== cysS Cysteine--tRNA ligase in Bacteroides thetaiotaomicron [Q8A2F4] ==

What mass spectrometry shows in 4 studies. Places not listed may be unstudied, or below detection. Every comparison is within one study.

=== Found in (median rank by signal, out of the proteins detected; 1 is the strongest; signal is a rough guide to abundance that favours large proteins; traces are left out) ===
- cultured cells (Bacteroides thetaiotaomicron with Agathobacter rectalis) [#320 of 2000 (1 study)]
- cultured cells [#360 of 1900 (4 studies, 200 to 440)]

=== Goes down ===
- whole cells of Bacteroides thetaiotaomicron VPI-5482; rokA (glucokinase) deletion vs wild type: 1.7× (n=5)